Protein abundance in control human HEK293 cells (1 to 297 of 7129)

Whole-cell proteome of parental human HEK293 cells, processed as the control for a knockout of the complex II subunit SDHA. The cells were grown in DMEM/F-12 with serum and uridine.

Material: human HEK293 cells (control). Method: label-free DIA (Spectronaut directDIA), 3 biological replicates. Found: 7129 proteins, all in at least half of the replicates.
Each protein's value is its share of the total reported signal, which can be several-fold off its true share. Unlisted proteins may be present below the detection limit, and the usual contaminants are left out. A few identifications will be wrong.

| rank | symbol | protein name | share (%) | found in |
| --- | --- | --- | --- | --- |
| 1 | H2AC20/H2AC18 | Histone H2A type 2-C | 5.4 | 3/3 |
| 2 | H1-3 | Histone H1.3 | 2.8 | 3/3 |
| 3 | H2BC11/H2BC21 | Histone H2B type 1-J | 2.2 | 3/3 |
| 4 | HSPA1A/HSPA1B | Heat shock 70 kDa protein 1A | 1.9 | 3/3 |
| 5 | ACTG1 | Actin, cytoplasmic 2 | 1.5 | 3/3 |
| 6 | H4C1 | Histone H4 | 1.4 | 3/3 |
| 7 | H3C1/H3-3A/H3-4/… | Histone H3.1 | 1.2 | 3/3 |
| 8 | HNRNPA2B1 | Heterogeneous nuclear ribonucleoproteins A2/B1 | 1.1 | 3/3 |
| 9 | HSPE1 | 10 kDa heat shock protein, mitochondrial | 1 | 3/3 |
| 10 | EEF1A1 | Elongation factor 1-alpha 1 | 0.91 | 3/3 |
| 11 | HNRNPC | Heterogeneous nuclear ribonucleoproteins C1/C2 | 0.76 | 3/3 |
| 12 | HNRNPU | Heterogeneous nuclear ribonucleoprotein U | 0.72 | 3/3 |
| 13 | H2BC13 | Histone H2B type 1-L | 0.68 | 3/3 |
| 14 | VIM | Vimentin | 0.66 | 3/3 |
| 15 | NCL | Nucleolin | 0.61 | 3/3 |
| 16 | HSP90AB1 | Heat shock protein HSP 90-beta | 0.55 | 3/3 |
| 17 | NPM1 | Nucleophosmin | 0.54 | 3/3 |
| 18 | TUBA1B | Tubulin alpha-1B chain | 0.5 | 3/3 |
| 19 | SLC25A5 | ADP/ATP translocase 2 | 0.48 | 3/3 |
| 20 | SRSF3 | Serine/arginine-rich splicing factor 3 | 0.47 | 3/3 |
| 21 | HSPD1 | 60 kDa heat shock protein, mitochondrial | 0.43 | 3/3 |
| 22 | TRAP1 | Heat shock protein 75 kDa, mitochondrial | 0.43 | 3/3 |
| 23 | UBB/UBC/RPS27A/… | Polyubiquitin-B | 0.42 | 3/3 |
| 24 | HNRNPK | Heterogeneous nuclear ribonucleoprotein K | 0.36 | 3/3 |
| 25 | CKB | Creatine kinase B-type | 0.33 | 3/3 |
| 26 | HNRNPA1 | Heterogeneous nuclear ribonucleoprotein A1 | 0.33 | 3/3 |
| 27 | PKM | Pyruvate kinase PKM | 0.32 | 3/3 |
| 28 | ENO1 | Alpha-enolase | 0.32 | 3/3 |
| 29 | HNRNPH1 | Heterogeneous nuclear ribonucleoprotein H | 0.31 | 3/3 |
| 30 | HSPA9 | Stress-70 protein, mitochondrial | 0.3 | 3/3 |
| 31 | TUBB | Tubulin beta chain | 0.3 | 3/3 |
| 32 | DPYSL5 | Dihydropyrimidinase-related protein 5 | 0.29 | 3/3 |
| 33 | H2AZ1/H2AZ2 | Histone H2A.Z | 0.27 | 3/3 |
| 34 | EFTUD2 | 116 kDa U5 small nuclear ribonucleoprotein component | 0.26 | 3/3 |
| 35 | PPIA | Peptidyl-prolyl cis-trans isomerase A | 0.26 | 3/3 |
| 36 | H1-2 | Histone H1.2 | 0.25 | 3/3 |
| 37 | TAF15 | TATA-binding protein-associated factor 2N | 0.25 | 3/3 |
| 38 | TUBB4B | Tubulin beta-4B chain | 0.25 | 3/3 |
| 39 | DDX39B | Spliceosome RNA helicase DDX39B | 0.24 | 3/3 |
| 40 | HNRNPA3 | Heterogeneous nuclear ribonucleoprotein A3 | 0.24 | 3/3 |
| 41 | SRSF7 | Serine/arginine-rich splicing factor 7 | 0.24 | 3/3 |
| 42 | HNRNPL | Heterogeneous nuclear ribonucleoprotein L | 0.24 | 3/3 |
| 43 | HSP90AA1 | Heat shock protein HSP 90-alpha | 0.24 | 3/3 |
| 44 | PRDX1 | Peroxiredoxin-1 | 0.23 | 3/3 |
| 45 | HSP90B1 | Endoplasmin | 0.23 | 3/3 |
| 46 | H3-7 | Histone H3-7 | 0.23 | 3/3 |
| 47 | PTMA | Prothymosin alpha | 0.22 | 3/3 |
| 48 | H1-4 | Histone H1.4 | 0.22 | 2/3 |
| 49 | PFN1 | Profilin-1 | 0.22 | 3/3 |
| 50 | CFL1 | Cofilin-1 | 0.22 | 3/3 |
| 51 | EEF2 | Elongation factor 2 | 0.22 | 3/3 |
| 52 | SRSF1 | Serine/arginine-rich splicing factor 1 | 0.21 | 3/3 |
| 53 | ATP5F1A | ATP synthase F(1) complex subunit alpha, mitochondrial | 0.21 | 3/3 |
| 54 | MDH2 | Malate dehydrogenase, mitochondrial | 0.21 | 3/3 |
| 55 | RRBP1 | Ribosome-binding protein 1 | 0.21 | 3/3 |
| 56 | RPL6 | Large ribosomal subunit protein eL6 | 0.2 | 3/3 |
| 57 | PHB1 | Prohibitin 1 | 0.2 | 3/3 |
| 58 | DDX5 | Probable ATP-dependent RNA helicase DDX5 | 0.2 | 3/3 |
| 59 | NONO | Non-POU domain-containing octamer-binding protein | 0.2 | 3/3 |
| 60 | MACROH2A1 | Core histone macro-H2A.1 | 0.19 | 3/3 |
| 61 | HNRNPM | Heterogeneous nuclear ribonucleoprotein M | 0.19 | 3/3 |
| 62 | TUFM | Elongation factor Tu, mitochondrial | 0.19 | 3/3 |
| 63 | ALDOA | Fructose-bisphosphate aldolase A | 0.19 | 3/3 |
| 64 | RBMX | RNA-binding motif protein, X chromosome | 0.18 | 3/3 |
| 65 | LMNB1 | Lamin-B1 | 0.18 | 3/3 |
| 66 | RAN | GTP-binding nuclear protein Ran | 0.18 | 3/3 |
| 67 | LDHB | L-lactate dehydrogenase B chain | 0.18 | 3/3 |
| 68 | CANX | Calnexin | 0.17 | 3/3 |
| 69 | PRDX3 | Thioredoxin-dependent peroxide reductase, mitochondrial | 0.17 | 3/3 |
| 70 | VDAC2 | Non-selective voltage-gated ion channel VDAC2 | 0.17 | 3/3 |
| 71 | DHX9 | ATP-dependent RNA helicase A | 0.17 | 3/3 |
| 72 | CS | Citrate synthase, mitochondrial | 0.17 | 3/3 |
| 73 | C1QBP | Complement component 1 Q subcomponent-binding protein, mitochondrial | 0.17 | 3/3 |
| 74 | NME2 | Nucleoside diphosphate kinase B | 0.17 | 3/3 |
| 75 | SFPQ | Splicing factor, proline- and glutamine-rich | 0.17 | 3/3 |
| 76 | PHB2 | Prohibitin-2 | 0.17 | 3/3 |
| 77 | SYNCRIP | Heterogeneous nuclear ribonucleoprotein Q | 0.17 | 3/3 |
| 78 | GAPDH | Glyceraldehyde-3-phosphate dehydrogenase | 0.17 | 3/3 |
| 79 | ERH | Enhancer of rudimentary homolog | 0.16 | 3/3 |
| 80 | TPI1 | Triosephosphate isomerase | 0.16 | 3/3 |
| 81 | PDIA3 | Protein disulfide-isomerase A3 | 0.16 | 3/3 |
| 82 | VDAC1 | Non-selective voltage-gated ion channel VDAC1 | 0.16 | 3/3 |
| 83 | RPLP2 | Large ribosomal subunit protein P2 | 0.16 | 3/3 |
| 84 | PARP1 | Poly [ADP-ribose] polymerase 1 | 0.16 | 3/3 |
| 85 | DDX21 | Nucleolar RNA helicase 2 | 0.15 | 3/3 |
| 86 | LRRC59 | Leucine-rich repeat-containing protein 59 | 0.15 | 3/3 |
| 87 | MATR3 | Matrin-3 | 0.15 | 3/3 |
| 88 | HNRNPDL | Heterogeneous nuclear ribonucleoprotein D-like | 0.15 | 3/3 |
| 89 | RPS19 | Small ribosomal subunit protein eS19 | 0.15 | 3/3 |
| 90 | RPS3 | Small ribosomal subunit protein uS3 | 0.15 | 3/3 |
| 91 | RPS25 | Small ribosomal subunit protein eS25 | 0.15 | 3/3 |
| 92 | KRT19 | Keratin, type I cytoskeletal 19 | 0.14 | 3/3 |
| 93 | CALR | Calreticulin | 0.14 | 3/3 |
| 94 | ILF3 | Interleukin enhancer-binding factor 3 | 0.14 | 3/3 |
| 95 | LDHA | L-lactate dehydrogenase A chain | 0.14 | 3/3 |
| 96 | EIF5A | Eukaryotic translation initiation factor 5A-1 | 0.14 | 3/3 |
| 97 | PDIA6 | Protein disulfide-isomerase A6 | 0.14 | 3/3 |
| 98 | HSPA5 | Endoplasmic reticulum chaperone BiP | 0.14 | 3/3 |
| 99 | YWHAB | 14-3-3 protein beta/alpha | 0.14 | 3/3 |
| 100 | ACTN4 | Alpha-actinin-4 | 0.14 | 3/3 |
| 101 | DDX17 | Probable ATP-dependent RNA helicase DDX17 | 0.13 | 3/3 |
| 102 | SNU13 | NHP2-like protein 1 | 0.13 | 3/3 |
| 103 | ENO3 | Beta-enolase | 0.13 | 3/3 |
| 104 | HSPA8 | Heat shock cognate 71 kDa protein | 0.13 | 3/3 |
| 105 | KHSRP | Far upstream element-binding protein 2 | 0.12 | 3/3 |
| 106 | FBL | rRNA 2'-O-methyltransferase fibrillarin | 0.12 | 3/3 |
| 107 | PGK1 | Phosphoglycerate kinase 1 | 0.12 | 3/3 |
| 108 | PRDX6 | Peroxiredoxin-6 | 0.12 | 3/3 |
| 109 | EEF1B2 | Elongation factor 1-beta | 0.12 | 3/3 |
| 110 | RPLP0 | Large ribosomal subunit protein uL10 | 0.12 | 3/3 |
| 111 | PRDX4 | Peroxiredoxin-4 | 0.12 | 3/3 |
| 112 | TUBB2A | Tubulin beta-2A chain | 0.12 | 3/3 |
| 113 | SLC1A5 | Neutral amino acid transporter B(0) | 0.12 | 3/3 |
| 114 | ILF2 | Interleukin enhancer-binding factor 2 | 0.12 | 3/3 |
| 115 | ATP5F1B | ATP synthase F(1) complex subunit beta, mitochondrial | 0.12 | 3/3 |
| 116 | LRPPRC | Leucine-rich PPR motif-containing protein, mitochondrial | 0.11 | 3/3 |
| 117 | BSG | Basigin | 0.11 | 3/3 |
| 118 | ATP1A1 | Sodium/potassium-transporting ATPase subunit alpha-1 | 0.11 | 3/3 |
| 119 | EEF1D | Elongation factor 1-delta | 0.11 | 3/3 |
| 120 | CCT2 | T-complex protein 1 subunit beta | 0.11 | 3/3 |
| 121 | PRKCSH | Glucosidase 2 subunit beta | 0.11 | 3/3 |
| 122 | TXN | Thioredoxin | 0.11 | 3/3 |
| 123 | ELAVL1 | ELAV-like protein 1 | 0.11 | 3/3 |
| 124 | SNRPD3 | Small nuclear ribonucleoprotein Sm D3 | 0.11 | 3/3 |
| 125 | SRSF9 | Serine/arginine-rich splicing factor 9 | 0.11 | 3/3 |
| 126 | EEF1G | Elongation factor 1-gamma | 0.11 | 3/3 |
| 127 | RPS18 | Small ribosomal subunit protein uS13 | 0.11 | 3/3 |
| 128 | PLXNA1 | Plexin-A1 | 0.11 | 3/3 |
| 129 | RPL26 | Large ribosomal subunit protein uL24 | 0.11 | 3/3 |
| 130 | FASN | Fatty acid synthase | 0.1 | 3/3 |
| 131 | AHCY | Adenosylhomocysteinase | 0.1 | 3/3 |
| 132 | KRT18 | Keratin, type I cytoskeletal 18 | 0.1 | 3/3 |
| 133 | TMPO | Lamina-associated polypeptide 2, isoform alpha | 0.1 | 3/3 |
| 134 | RPL7A | Large ribosomal subunit protein eL8 | 0.1 | 3/3 |
| 135 | SUMO3 | Small ubiquitin-related modifier 3 | 0.1 | 3/3 |
| 136 | P4HB | Protein disulfide-isomerase | 0.1 | 3/3 |
| 137 | COX5B | Cytochrome c oxidase subunit 5B, mitochondrial | 0.099 | 3/3 |
| 138 | RPL27A | Large ribosomal subunit protein uL15 | 0.098 | 3/3 |
| 139 | RPL12 | Large ribosomal subunit protein uL11 | 0.098 | 3/3 |
| 140 | SRSF6 | Serine/arginine-rich splicing factor 6 | 0.097 | 3/3 |
| 141 | RPL22 | Large ribosomal subunit protein eL22 | 0.097 | 3/3 |
| 142 | YWHAZ | 14-3-3 protein zeta/delta | 0.094 | 3/3 |
| 143 | KPNB1 | Importin subunit beta-1 | 0.094 | 3/3 |
| 144 | RPL4 | Large ribosomal subunit protein uL4 | 0.094 | 3/3 |
| 145 | GSTO1 | Glutathione S-transferase omega-1 | 0.093 | 3/3 |
| 146 | RPN1 | Dolichyl-diphosphooligosaccharide--protein glycosyltransferase subunit 1 | 0.093 | 3/3 |
| 147 | MRPL12 | Large ribosomal subunit protein bL12m | 0.093 | 3/3 |
| 148 | FLNA | Filamin-A | 0.092 | 3/3 |
| 149 | MT-CO2 | Cytochrome c oxidase subunit 2 | 0.091 | 3/3 |
| 150 | RPL31 | Large ribosomal subunit protein eL31 | 0.091 | 3/3 |
| 151 | GOT2 | Aspartate aminotransferase, mitochondrial | 0.091 | 3/3 |
| 152 | PCBP2 | Poly(rC)-binding protein 2 | 0.091 | 3/3 |
| 153 | PRDX2 | Peroxiredoxin-2 | 0.09 | 3/3 |
| 154 | RPL7 | Large ribosomal subunit protein uL30 | 0.09 | 3/3 |
| 155 | HNRNPD | Heterogeneous nuclear ribonucleoprotein D0 | 0.09 | 3/3 |
| 156 | PHGDH | D-3-phosphoglycerate dehydrogenase | 0.089 | 3/3 |
| 157 | HSPA2 | Heat shock-related 70 kDa protein 2 | 0.089 | 3/3 |
| 158 | HNRNPH3 | Heterogeneous nuclear ribonucleoprotein H3 | 0.088 | 3/3 |
| 159 | YBX1 | Y-box-binding protein 1 | 0.088 | 3/3 |
| 160 | SNRPD2 | Small nuclear ribonucleoprotein Sm D2 | 0.088 | 3/3 |
| 161 | RAB11B | Ras-related protein Rab-11B | 0.088 | 3/3 |
| 162 | RAB1B | Ras-related protein Rab-1B | 0.087 | 3/3 |
| 163 | EIF4A1 | Eukaryotic initiation factor 4A-I | 0.087 | 3/3 |
| 164 | HNRNPR | Heterogeneous nuclear ribonucleoprotein R | 0.086 | 3/3 |
| 165 | ATP1A3 | Sodium/potassium-transporting ATPase subunit alpha-3 | 0.086 | 3/3 |
| 166 | PSAP | Prosaposin | 0.085 | 3/3 |
| 167 | SNRPA1 | U2 small nuclear ribonucleoprotein A' | 0.085 | 3/3 |
| 168 | ALYREF | THO complex subunit 4 | 0.084 | 3/3 |
| 169 | RPS16 | Small ribosomal subunit protein uS9 | 0.083 | 3/3 |
| 170 | ETFB | Electron transfer flavoprotein subunit beta | 0.083 | 3/3 |
| 171 | RPS14 | Small ribosomal subunit protein uS11 | 0.083 | 3/3 |
| 172 | KRT8 | Keratin, type II cytoskeletal 8 | 0.082 | 3/3 |
| 173 | RPL17 | Large ribosomal subunit protein uL22 | 0.082 | 3/3 |
| 174 | RPS8 | Small ribosomal subunit protein eS8 | 0.082 | 3/3 |
| 175 | RPL10A | Large ribosomal subunit protein uL1 | 0.081 | 3/3 |
| 176 | STMN1 | Stathmin | 0.081 | 3/3 |
| 177 | SHMT2 | Serine hydroxymethyltransferase, mitochondrial | 0.08 | 3/3 |
| 178 | SNRNP70 | U1 small nuclear ribonucleoprotein 70 kDa | 0.08 | 3/3 |
| 179 | PABPC1 | Polyadenylate-binding protein 1 | 0.08 | 3/3 |
| 180 | RSL1D1 | Ribosomal L1 domain-containing protein 1 | 0.08 | 3/3 |
| 181 | VCP | Transitional endoplasmic reticulum ATPase | 0.079 | 3/3 |
| 182 | RPS12 | Small ribosomal subunit protein eS12 | 0.079 | 3/3 |
| 183 | TRIM28 | Transcription intermediary factor 1-beta | 0.078 | 3/3 |
| 184 | YWHAE | 14-3-3 protein epsilon | 0.078 | 3/3 |
| 185 | GANAB | Neutral alpha-glucosidase AB | 0.078 | 3/3 |
| 186 | SUB1 | Activated RNA polymerase II transcriptional coactivator p15 | 0.077 | 3/3 |
| 187 | PGRMC1 | Membrane-associated progesterone receptor component 1 | 0.077 | 3/3 |
| 188 | RPL3 | Large ribosomal subunit protein uL3 | 0.077 | 3/3 |
| 189 | SOD1 | Superoxide dismutase [Cu-Zn] | 0.077 | 3/3 |
| 190 | HNRNPAB | Heterogeneous nuclear ribonucleoprotein A/B | 0.077 | 3/3 |
| 191 | SARNP | SAP domain-containing ribonucleoprotein | 0.076 | 3/3 |
| 192 | TOP1 | DNA topoisomerase 1 | 0.076 | 3/3 |
| 193 | RPSA | Small ribosomal subunit protein uS2 | 0.076 | 3/3 |
| 194 | RTN4 | Reticulon-4 | 0.075 | 3/3 |
| 195 | GAPDHS | Glyceraldehyde-3-phosphate dehydrogenase, testis-specific | 0.075 | 3/3 |
| 196 | SFXN1 | Sideroflexin-1 | 0.075 | 3/3 |
| 197 | STIP1 | Stress-induced-phosphoprotein 1 | 0.075 | 3/3 |
| 198 | PCBP1 | Poly(rC)-binding protein 1 | 0.075 | 3/3 |
| 199 | MDH1 | Malate dehydrogenase, cytoplasmic | 0.074 | 3/3 |
| 200 | PABPN1 | Polyadenylate-binding protein 2 | 0.074 | 3/3 |
| 201 | ERP29 | Endoplasmic reticulum resident protein 29 | 0.074 | 3/3 |
| 202 | ATP1B3 | Sodium/potassium-transporting ATPase subunit beta-3 | 0.073 | 3/3 |
| 203 | LMNB2 | Lamin-B2 | 0.073 | 3/3 |
| 204 | PARK7 | Parkinson disease protein 7 | 0.072 | 3/3 |
| 205 | CCT8 | T-complex protein 1 subunit theta | 0.072 | 3/3 |
| 206 | H2AC21 | Histone H2A type 2-B | 0.072 | 3/3 |
| 207 | XRCC6 | X-ray repair cross-complementing protein 6 | 0.072 | 3/3 |
| 208 | ATP5PO | ATP synthase peripheral stalk subunit OSCP, mitochondrial | 0.071 | 3/3 |
| 209 | CYB5R3 | NADH-cytochrome b5 reductase 3 | 0.071 | 3/3 |
| 210 | SAFB | Scaffold attachment factor B1 | 0.071 | 3/3 |
| 211 | CLTC | Clathrin heavy chain 1 | 0.071 | 3/3 |
| 212 | SF3B2 | Splicing factor 3B subunit 2 | 0.07 | 3/3 |
| 213 | U2AF1 | Splicing factor U2AF 35 kDa subunit | 0.07 | 3/3 |
| 214 | RPS11 | Small ribosomal subunit protein uS17 | 0.07 | 3/3 |
| 215 | MKI67 | Proliferation marker protein Ki-67 | 0.07 | 3/3 |
| 216 | LMNA | Prelamin-A/C | 0.069 | 3/3 |
| 217 | RBM14 | RNA-binding protein 14 | 0.069 | 3/3 |
| 218 | MYBBP1A | Myb-binding protein 1A | 0.069 | 3/3 |
| 219 | RPS4X | Small ribosomal subunit protein eS4, X isoform | 0.069 | 3/3 |
| 220 | PA2G4 | Proliferation-associated protein 2G4 | 0.068 | 3/3 |
| 221 | HSD17B10 | 3-hydroxyacyl-CoA dehydrogenase type-2 | 0.068 | 3/3 |
| 222 | ST13 | Hsc70-interacting protein | 0.068 | 3/3 |
| 223 | ADNP | Activity-dependent neuroprotector homeobox protein | 0.068 | 3/3 |
| 224 | SRSF2 | Serine/arginine-rich splicing factor 2 | 0.068 | 3/3 |
| 225 | MARCKS | Myristoylated alanine-rich C-kinase substrate | 0.067 | 3/3 |
| 226 | HNRNPF | Heterogeneous nuclear ribonucleoprotein F | 0.066 | 3/3 |
| 227 | RBBP7 | Histone-binding protein RBBP7 | 0.066 | 3/3 |
| 228 | MIF | Macrophage migration inhibitory factor | 0.066 | 3/3 |
| 229 | BASP1 | Brain acid soluble protein 1 | 0.066 | 3/3 |
| 230 | PPIB | Peptidyl-prolyl cis-trans isomerase B | 0.066 | 3/3 |
| 231 | PCNA | Proliferating cell nuclear antigen | 0.066 | 3/3 |
| 232 | TXNDC5 | Thioredoxin domain-containing protein 5 | 0.066 | 3/3 |
| 233 | CCT6A | T-complex protein 1 subunit zeta | 0.065 | 3/3 |
| 234 | RCC1 | Regulator of chromosome condensation | 0.065 | 3/3 |
| 235 | RPS28 | Small ribosomal subunit protein eS28 | 0.065 | 3/3 |
| 236 | TOP2A | DNA topoisomerase 2-alpha | 0.065 | 3/3 |
| 237 | CALM1/CALM2/CALM3 | Calmodulin-1 | 0.065 | 3/3 |
| 238 | RPL27 | Large ribosomal subunit protein eL27 | 0.065 | 3/3 |
| 239 | UBA1 | Ubiquitin-like modifier-activating enzyme 1 | 0.065 | 3/3 |
| 240 | CYB5B | Cytochrome b5 type B | 0.064 | 3/3 |
| 241 | RPL11 | Large ribosomal subunit protein uL5 | 0.064 | 3/3 |
| 242 | BCLAF1 | Bcl-2-associated transcription factor 1 | 0.064 | 3/3 |
| 243 | PGAM1 | Phosphoglycerate mutase 1 | 0.063 | 3/3 |
| 244 | ATP2A2 | Sarcoplasmic/endoplasmic reticulum calcium ATPase 2 | 0.063 | 3/3 |
| 245 | ATAD3A | ATPase family AAA domain-containing protein 3A | 0.061 | 3/3 |
| 246 | SETSIP | Protein SETSIP | 0.061 | 3/3 |
| 247 | RPL13 | Large ribosomal subunit protein eL13 | 0.061 | 3/3 |
| 248 | BANF1 | Barrier-to-autointegration factor | 0.061 | 3/3 |
| 249 | RPS3A | Small ribosomal subunit protein eS1 | 0.061 | 3/3 |
| 250 | COX7A2 | Cytochrome c oxidase subunit 7A2, mitochondrial | 0.061 | 3/3 |
| 251 | GLO1 | Lactoylglutathione lyase | 0.061 | 3/3 |
| 252 | AIFM1 | Apoptosis-inducing factor 1, mitochondrial | 0.061 | 3/3 |
| 253 | SSRP1 | FACT complex subunit SSRP1 | 0.061 | 3/3 |
| 254 | YWHAQ | 14-3-3 protein theta | 0.06 | 3/3 |
| 255 | U2AF2 | Splicing factor U2AF 65 kDa subunit | 0.06 | 3/3 |
| 256 | RPLP1 | Large ribosomal subunit protein P1 | 0.06 | 3/3 |
| 257 | RUVBL2 | RuvB-like 2 | 0.06 | 3/3 |
| 258 | KHDRBS1 | KH domain-containing, RNA-binding, signal transduction-associated protein 1 | 0.06 | 3/3 |
| 259 | MTHFD1 | C-1-tetrahydrofolate synthase, cytoplasmic | 0.06 | 3/3 |
| 260 | RANBP1 | Ran-specific GTPase-activating protein | 0.059 | 3/3 |
| 261 | HADHB | Trifunctional enzyme subunit beta, mitochondrial | 0.059 | 3/3 |
| 262 | DDX3X | ATP-dependent RNA helicase DDX3X | 0.059 | 3/3 |
| 263 | PRKDC | DNA-dependent protein kinase catalytic subunit | 0.058 | 3/3 |
| 264 | HIP1R | Huntingtin-interacting protein 1-related protein | 0.058 | 3/3 |
| 265 | HM13 | Signal peptide peptidase | 0.058 | 3/3 |
| 266 | ANXA5 | Annexin A5 | 0.058 | 3/3 |
| 267 | NOLC1 | Nucleolar and coiled-body phosphoprotein 1 | 0.058 | 3/3 |
| 268 | NAP1L1 | Nucleosome assembly protein 1-like 1 | 0.058 | 3/3 |
| 269 | TIMM50 | Mitochondrial import inner membrane translocase subunit TIM50 | 0.057 | 3/3 |
| 270 | RPL15 | Large ribosomal subunit protein eL15 | 0.057 | 3/3 |
| 271 | DDOST | Dolichyl-diphosphooligosaccharide--protein glycosyltransferase 48 kDa subunit | 0.057 | 3/3 |
| 272 | IDH3A | Isocitrate dehydrogenase [NAD] subunit alpha, mitochondrial | 0.057 | 3/3 |
| 273 | SNRPE | Small nuclear ribonucleoprotein E | 0.057 | 3/3 |
| 274 | RPS15A | Small ribosomal subunit protein uS8 | 0.057 | 3/3 |
| 275 | MYO10 | Unconventional myosin-X | 0.057 | 3/3 |
| 276 | NACA | Nascent polypeptide-associated complex subunit alpha, muscle-specific form | 0.057 | 3/3 |
| 277 | RAB7A | Ras-related protein Rab-7a | 0.056 | 3/3 |
| 278 | EIF6 | Eukaryotic translation initiation factor 6 | 0.056 | 3/3 |
| 279 | RPS9 | Small ribosomal subunit protein uS4 | 0.056 | 3/3 |
| 280 | RPL29 | Large ribosomal subunit protein eL29 | 0.056 | 3/3 |
| 281 | RPS20 | Small ribosomal subunit protein uS10 | 0.056 | 3/3 |
| 282 | HACD3 | Very-long-chain (3R)-3-hydroxyacyl-CoA dehydratase 3 | 0.056 | 3/3 |
| 283 | SRRM2 | Serine/arginine repetitive matrix protein 2 | 0.055 | 3/3 |
| 284 | EIF4A3 | Eukaryotic initiation factor 4A-III | 0.055 | 3/3 |
| 285 | RUVBL1 | RuvB-like 1 | 0.055 | 3/3 |
| 286 | CYCS | Cytochrome c | 0.055 | 3/3 |
| 287 | CSE1L | Exportin-2 | 0.055 | 3/3 |
| 288 | SF3B1 | Splicing factor 3B subunit 1 | 0.054 | 3/3 |
| 289 | PTBP1 | Polypyrimidine tract-binding protein 1 | 0.054 | 3/3 |
| 290 | TOMM20 | Mitochondrial import receptor subunit TOM20 homolog | 0.054 | 3/3 |
| 291 | RPS2 | Small ribosomal subunit protein uS5 | 0.054 | 3/3 |
| 292 | RPS13 | Small ribosomal subunit protein uS15 | 0.054 | 3/3 |
| 293 | SLC25A11 | Mitochondrial 2-oxoglutarate/malate carrier protein | 0.054 | 3/3 |
| 294 | CCT7 | T-complex protein 1 subunit eta | 0.054 | 3/3 |
| 295 | KPNA2 | Importin subunit alpha-1 | 0.054 | 3/3 |
| 296 | COX4I1 | Cytochrome c oxidase subunit 4 isoform 1, mitochondrial | 0.053 | 3/3 |
| 297 | TRA2B | Transformer-2 protein homolog beta | 0.053 | 3/3 |

The top of the list is made of core and linker histones, HSP70, nuclear hnRNPs and splicing factors, together with cytoskeletal actin, tubulin and vimentin. Creatine kinase B and DPYSL5 are prominent, in line with the neuronal-like character of HEK293 cells.